**Os04g0175900, Probable inactive methyltransferase Os04g0175900, Oryza sativa**

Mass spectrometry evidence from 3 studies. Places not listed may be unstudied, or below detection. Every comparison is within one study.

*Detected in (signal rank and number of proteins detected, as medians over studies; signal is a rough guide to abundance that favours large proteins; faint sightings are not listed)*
* shoot (Oryza sativa with Rhizoctonia solani)	no. 1900 of 4300 (1 study)
* shoot	no. 2000 of 4300 (1 study)
* leaf	no. 4500 of 7000 (2 studies, 4100 to 4900)